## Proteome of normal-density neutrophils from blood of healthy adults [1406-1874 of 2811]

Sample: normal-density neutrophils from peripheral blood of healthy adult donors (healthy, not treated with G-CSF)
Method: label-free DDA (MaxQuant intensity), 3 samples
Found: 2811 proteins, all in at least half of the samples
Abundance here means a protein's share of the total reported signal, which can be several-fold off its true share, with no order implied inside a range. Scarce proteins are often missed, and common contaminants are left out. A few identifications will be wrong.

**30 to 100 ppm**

| gene name | accession |
| --- | --- |
| ABCF1 | Q8NE71 |
| ACAT2 | Q9BWD1 |
| ACIN1 | Q9UKV3 |
| ACP3 | P15309 |
| ACTL6A | O96019 |
| ADISSP | Q9GZN8 |
| AGAP2 | Q99490 |
| AGFG1 | P52594 |
| ALDH9A1 | P49189 |
| ANKRD22 | Q5VYY1 |
| AP3B1 | O00203 |
| AP3D1 | O14617 |
| AP3M1 | Q9Y2T2 |
| ARMT1 | Q9H993 |
| ARSB | P15848 |
| ATP2A2 | P16615 |
| ATP5MG | O75964 |
| ATP6AP2 | O75787 |
| B3GNT8 | Q7Z7M8 |
| BLMH | Q13867 |
| BTF3L4 | Q96K17 |
| CARD16 | Q5EG05 |
| CASP4 | P49662 |
| CASP8 | Q14790 |
| CCDC39 | Q9UFE4 |
| CD48 | P09326 |
| CDV3 | Q9UKY7 |
| CHCHD3 | Q9NX63 |
| CHTOP | Q9Y3Y2 |
| CLIP1 | P30622 |
| COPG2 | Q9UBF2 |
| COPS6 | Q7L5N1 |
| COX5A | P20674 |
| CUL2 | Q13617 |
| CUL4B | Q13620 |
| CYBC1 | Q9BQA9 |
| CYBRD1 | Q53TN4 |
| CZIB | Q9NWV4 |
| DAPK2 | Q9UIK4 |
| DCTN3 | O75935 |
| DCUN1D1 | Q96GG9 |
| DDX39A | O00148 |
| DHCR7 | Q9UBM7 |
| DIP2B | Q9P265 |
| DNAJC7 | Q99615 |
| DNAJC8 | O75937 |
| DSTN | P60981 |
| DTYMK | P23919 |
| ECH1 | Q13011 |
| EIF3F | O00303 |
| EIF3I | Q13347 |
| EIF4G1 | Q04637 |
| ENSA | O43768 |
| EPS15L1 | Q9UBC2 |
| ETFA | P13804 |
| ETFDH | Q16134 |
| EXOC3 | O60645 |
| FAM107B | Q9H098 |
| FBP1 | P09467 |
| FPR1 | P21462 |
| FPR2 | P25090 |
| GABPA | Q06546 |
| GAK | O14976 |
| GALNT1 | Q10472 |
| GCN1 | Q92616 |
| GLIPR1 | P48060 |
| GOLGA7 | Q7Z5G4 |
| GPS1 | Q13098 |
| HBB | P68871 |
| HGS | O14964 |
| HLA-E | P13747 |
| HSBP1 | O75506 |
| HSDL2 | Q6YN16 |
| HSPA4L | O95757 |
| HUWE1 | Q7Z6Z7 |
| IGSF6 | O95976 |
| INTS3 | Q68E01 |
| ITM2B | Q9Y287 |
| KIAA0513 | O60268 |
| LIMD2 | Q9BT23 |
| LRCH4 | O75427 |
| LRRC25 | Q8N386 |
| LSM3 | P62310 |
| LST1 | O00453 |
| LXN | Q9BS40 |
| METAP2 | P50579 |
| MLEC | Q14165 |
| MOB4 | Q9Y3A3 |
| MTCH2 | Q9Y6C9 |
| MYDGF | Q969H8 |
| MYO5A | Q9Y4I1 |
| NACA | Q13765 |
| NAP1L1 | P55209 |
| NAP1L4 | Q99733 |
| NDUFS1 | P28331 |
| NMT1 | P30419 |
| NUCB2 | P80303 |
| NUMB | P49757 |
| NUP188 | Q5SRE5 |
| NUP50 | Q9UKX7 |
| NUP93 | Q8N1F7 |
| OGFR | Q9NZT2 |
| PAPSS1 | O43252 |
| PCDH15 | Q96QU1 |
| PCYT2 | Q99447 |
| PDHA1 | P08559 |
| PDHB | P11177 |
| PGP | A6NDG6 |
| PHKA2 | P46019 |
| PIN4 | Q9Y237 |
| PITHD1 | Q9GZP4 |
| PPCS | Q9HAB8 |
| PPIL1 | Q9Y3C6 |
| PPP1R18 | Q6NYC8 |
| PPP4R1 | Q8TF05 |
| PPP6R3 | Q5H9R7 |
| PREX2 | Q70Z35 |
| PRKAA1 | Q13131 |
| PRKAG1 | P54619 |
| PRPF40A | O75400 |
| PRPSAP1 | Q14558 |
| PSMB10 | P40306 |
| PTMA | P06454 |
| PTP4A2/PTP4A1 | Q12974 |
| PTPN7 | P35236 |
| PTPRE | P23469 |
| QDPR | P09417 |
| RAB13 | P51153 |
| RAD21 | O60216 |
| RER1 | O15258 |
| RGS19 | P49795 |
| RPA3 | P35244 |
| RPL13A/RPL13AP3 | P40429 |
| RPL3 | P39023 |
| RPL30 | P62888 |
| RPS19 | P39019 |
| RPS28 | P62857 |
| SAFB | Q15424 |
| SCAMP1 | O15126 |
| SDHB | P21912 |
| SEC23A | Q15436 |
| SELL | P14151 |
| SF1 | Q15637 |
| SF3A3 | Q12874 |
| SH3GL1 | Q99961 |
| SLC25A20 | O43772 |
| SLC27A2 | O14975 |
| SMU1 | Q2TAY7 |
| SNX18 | Q96RF0 |
| SRRM1 | Q8IYB3 |
| SSRP1 | Q08945 |
| STAT1 | P42224 |
| STBD1 | O95210 |
| STX11 | O75558 |
| SUCLG2 | Q96I99 |
| SULT1B1 | O43704 |
| SYNJ1 | O43426 |
| TAF15 | Q92804 |
| TBC1D22B | Q9NU19 |
| TBK1 | Q9UHD2 |
| TFAM | Q00059 |
| TMED2 | Q15363 |
| TMT1A | Q9H8H3 |
| TRAPPC3 | O43617 |
| TRIM21 | P19474 |
| TSPAN14 | Q8NG11 |
| TXNDC12 | O95881 |
| TXNDC5 | Q8NBS9 |
| UBA2 | Q9UBT2 |
| UBE2K | P61086 |
| UFL1 | O94874 |
| USP4 | Q13107 |
| VAPA | Q9P0L0 |
| VPS11 | Q9H270 |
| VPS18 | Q9P253 |
| VPS26B | Q4G0F5 |
| VPS33A | Q96AX1 |
| YBX1 | P67809 |
| ZMPSTE24 | O75844 |

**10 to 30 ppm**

| gene | protein id |
| --- | --- |
| ABR | Q12979 |
| ACAD9 | Q9H845 |
| ACP1 | P24666 |
| ACSL4 | O60488 |
| ACTBL2 | Q562R1 |
| ACTR1B | P42025 |
| ADA | P00813 |
| AIFM1 | O95831 |
| AIMP2 | Q13155 |
| ALDH3A2 | P51648 |
| ALDH4A1 | P30038 |
| ANTXR2 | P58335 |
| AP1G2 | O75843 |
| AP2A2 | O94973 |
| AP2S1 | P53680 |
| AQR | O60306 |
| ARHGAP15 | Q53QZ3 |
| ARL1 | P40616 |
| ARSA | P15289 |
| ATAD3A/ATAD3B | Q9NVI7 |
| ATOX1 | O00244 |
| ATP11A | P98196 |
| ATP1B3 | P54709 |
| BAG6 | P46379 |
| BRD4 | O60885 |
| BRK1 | Q8WUW1 |
| BZW2 | Q9Y6E2 |
| CASP10 | Q92851 |
| CBR1 | P16152 |
| CBX1 | P83916 |
| CCAR1 | Q8IX12 |
| CCAR2 | Q8N163 |
| CCNY | Q8ND76 |
| CD14 | P08571 |
| CD200R1 | Q8TD46 |
| CD33 | P20138 |
| CD46 | P15529 |
| CD58 | P19256 |
| CD82 | P27701 |
| CDIPT | O14735 |
| CDK5RAP3 | Q96JB5 |
| CFD | P00746 |
| CHMP6 | Q96FZ7 |
| CIB1 | Q99828 |
| CKAP5 | Q14008 |
| CLEC16A | Q2KHT3 |
| CLEC4D | Q8WXI8 |
| CLEC4E | Q9ULY5 |
| CMIP | Q8IY22 |
| COASY | Q13057 |
| COMMD9 | Q9P000 |
| COPS3 | Q9UNS2 |
| COPS5 | Q92905 |
| CORO1B | Q9BR76 |
| CPSF1 | Q10570 |
| CPSF7 | Q8N684 |
| CREG1 | O75629 |
| CRELD2 | Q6UXH1 |
| CSNK2B | P67870 |
| CTBP1 | Q13363 |
| CUTA | O60888 |
| CYB5R1 | Q9UHQ9 |
| CYB5R4 | Q7L1T6 |
| CYCS | P99999 |
| CYP4F8 | P98187 |
| DCTN4 | Q9UJW0 |
| DDRGK1 | Q96HY6 |
| DDX42 | Q86XP3 |
| DDX46 | Q7L014 |
| DEGS1 | O15121 |
| DERPC | P0CG12 |
| DGKZ | Q13574 |
| DIS3L2 | Q8IYB7 |
| DLST | P36957 |
| DNAJA1 | P31689 |
| DNAJC3 | Q13217 |
| DOK1 | Q99704 |
| DOP1B | Q9Y3R5 |
| DPYD | Q12882 |
| DYNLL2 | Q96FJ2 |
| DZIP3 | Q86Y13 |
| EIF1AX/EIF1AY | P47813 |
| EIF3G | O75821 |
| ELMO2 | Q96JJ3 |
| EMB | Q6PCB8 |
| ENPP4 | Q9Y6X5 |
| ESYT2 | A0FGR8 |
| EXOC1 | Q9NV70 |
| EXOC2 | Q96KP1 |
| EXOC4 | Q96A65 |
| EXOC5 | O00471 |
| EXOC7 | Q9UPT5 |
| FADD | Q13158 |
| FAM120A | Q9NZB2 |
| FARSA | Q9Y285 |
| FASN | P49327 |
| FBL | P22087 |
| FCGRT | P55899 |
| FGL2 | Q14314 |
| FH | P07954 |
| FUCA1 | P04066 |
| GALK1 | P51570 |
| GAPVD1 | Q14C86 |
| GAS7 | O60861 |
| GBF1 | Q92538 |
| GJA8 | P48165 |
| GMPS | P49915 |
| GNG7 | O60262 |
| GPD1L | Q8N335 |
| GPSM3 | Q9Y4H4 |
| GSK3A | P49840 |
| GSTM2 | P28161 |
| GTPBP1 | O00178 |
| HEBP1 | Q9NRV9 |
| HERC4 | Q5GLZ8 |
| HIKESHI | Q53FT3 |
| HMOX2 | P30519 |
| HNRNPDL | O14979 |
| IL18 | Q14116 |
| INPP1 | P49441 |
| INTS2 | Q9H0H0 |
| ISOC1 | Q96CN7 |
| JPT1 | Q9UK76 |
| JUP | P14923 |
| KARS1 | Q15046 |
| KPNA4 | O00629 |
| KPNA6/KPNA5 | O60684 |
| LACTB | P83111 |
| LAIR1 | Q6GTX8 |
| LAMTOR4 | Q0VGL1 |
| LILRA2 | Q8N149 |
| LRPPRC | P42704 |
| LRRC47 | Q8N1G4 |
| LRRC59 | Q96AG4 |
| MAPKAPK2 | P49137 |
| MAST3 | O60307 |
| MAT2A | P31153 |
| MECP2 | P51608 |
| MEMO1 | Q9Y316 |
| MESD | Q14696 |
| MINDY1 | Q8N5J2 |
| MIX23 | Q4VC31 |
| MLKL | Q8NB16 |
| MPDU1 | I3L1D2 |
| MS4A3 | Q96HJ5 |
| MSH6 | P52701 |
| MUC16 | Q8WXI7 |
| MX2 | P20592 |
| MYCBP2 | O75592 |
| N4BP1 | O75113 |
| NCBP1 | Q09161 |
| NDRG1 | Q92597 |
| NDUFA10 | O95299 |
| NHLRC2 | Q8NBF2 |
| NIT1 | Q86X76 |
| NLRX1 | Q86UT6 |
| NOMO2/NOMO3/NOMO1 | Q5JPE7 |
| NOP56 | O00567 |
| NSUN2 | Q08J23 |
| NUP210 | Q8TEM1 |
| NUP54 | Q7Z3B4 |
| NUP62 | P37198 |
| NUP98 | P52948 |
| OGA | O60502 |
| P2RY13 | Q9BPV8 |
| PAFAH1B3 | Q15102 |
| PARP4 | Q9UKK3 |
| PCYT1A | P49585 |
| PDK3 | Q15120 |
| PDPK1/PDPK2P | O15530 |
| PEAK3 | Q6ZS72 |
| PFAS | O15067 |
| PFDN5 | Q99471 |
| PHGDH | O43175 |
| PHKG2 | P15735 |
| PIGS | Q96S52 |
| PIK3AP1 | Q6ZUJ8 |
| PITPNB | P48739 |
| PLCH1 | Q4KWH8 |
| PLCL2 | Q9UPR0 |
| PNN | Q9H307 |
| PPIL3 | Q9H2H8 |
| PPP1R3D | O95685 |
| PPP2R1B | P30154 |
| PPP2R5C | Q13362 |
| PPP6C | O00743 |
| PRMT5 | O14744 |
| PSAT1 | Q9Y617 |
| PSMB9 | P28065 |
| PSMD14 | O00487 |
| PSMD4 | P55036 |
| PSMD9 | O00233 |
| PSMF1 | Q92530 |
| PTBP3 | O95758 |
| PTRHD1 | Q6GMV3 |
| RAB19 | A4D1S5 |
| RAB1A | P62820 |
| RAB5A | P20339 |
| RAB5B | P61020 |
| RABIF | P47224 |
| RANGAP1 | P46060 |
| RAP1GAP2 | Q684P5 |
| RASSF5 | Q8WWW0 |
| RBP7 | Q96R05 |
| RCC1 | P18754 |
| RECQL | P46063 |
| RENBP | P51606 |
| RHEB | Q15382 |
| RIC8A | Q9NPQ8 |
| RIPK1 | Q13546 |
| RNF213 | Q63HN8 |
| RNPS1 | Q15287 |
| RPL27 | P61353 |
| RPL31 | P62899 |
| RPL9 | P32969 |
| RPS15 | P62841 |
| RPS23 | P62266 |
| RRAGA/RRAGB | Q7L523 |
| RTCA | O00442 |
| RTRAF | Q9Y224 |
| RUFY1 | Q96T51 |
| SAE1 | Q9UBE0 |
| SARNP | P82979 |
| SCCPDH | Q8NBX0 |
| SCRN1 | Q12765 |
| SERPINB9 | P50453 |
| SF3B6 | Q9Y3B4 |
| SIRPB1 | O00241 |
| SLC25A1 | P53007 |
| SLC2A5 | P22732 |
| SLC44A1 | Q8WWI5 |
| SLPI | P03973 |
| SNAPIN | O95295 |
| SNRNP40 | Q96DI7 |
| SNU13 | P55769 |
| SNX5 | Q9Y5X3 |
| SP100 | P23497 |
| SPCS2 | Q15005 |
| SPG21 | Q9NZD8 |
| SRP54 | P61011 |
| SRP68 | Q9UHB9 |
| SRPRA | P08240 |
| SRRM2 | Q9UQ35 |
| SRSF10/SRSF12 | O75494 |
| SSBP1 | Q04837 |
| SSR1 | P43307 |
| STAT6 | P42226 |
| STIM1 | Q13586 |
| STING1 | Q86WV6 |
| STK24 | Q9Y6E0 |
| STXBP5 | Q5T5C0 |
| SUCLG1 | P53597 |
| SVIP | Q8NHG7 |
| SYNGR2 | O43760 |
| SYNJ2 | O15056 |
| TANK | Q92844 |
| TAPBP | O15533 |
| TBC1D1 | Q86TI0 |
| TBC1D10C | Q8IV04 |
| TBC1D13 | Q9NVG8 |
| TECR | Q9NZ01 |
| TFG | Q92734 |
| TIAL1 | Q01085 |
| TIPRL | O75663 |
| TOR4A | Q9NXH8 |
| TRA2B | P62995 |
| TRAF3IP3 | Q9Y228 |
| TRAPPC6B | Q86SZ2 |
| TRIM28 | Q13263 |
| TST | Q16762 |
| TXNIP | Q9H3M7 |
| U2AF1/U2AF1L4 | Q01081 |
| UBA3 | Q8TBC4 |
| UBA5 | Q9GZZ9 |
| UBA7 | P41226 |
| UBASH3B | Q8TF42 |
| UBE2D1/UBE2D4 | P51668 |
| UFC1 | Q9Y3C8 |
| UNC45A | Q9H3U1 |
| USP3 | Q9Y6I4 |
| VAC14 | Q08AM6 |
| VPS25 | Q9BRG1 |
| VPS41 | P49754 |
| VPS8 | Q8N3P4 |
| WASH3P/WASH2P/WASHC1 | C4AMC7 |
| WBP2 | Q969T9 |
| WNK1 | Q9H4A3 |
| YY1 | P25490 |
| ZC3HAV1 | Q7Z2W4 |
| ZNF207 | O43670 |